== Tauro-omega-muricholic acid ==

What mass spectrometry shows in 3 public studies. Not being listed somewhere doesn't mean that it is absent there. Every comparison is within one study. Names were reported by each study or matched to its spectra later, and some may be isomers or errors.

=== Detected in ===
  blood serum (Homo sapiens) | 1 study
  small intestine contents (Mus musculus) | 1 study
  gallbladder (Mus musculus) | 1 study
  intestine (Mus musculus) | 1 study
  liver (Mus musculus) | 1 study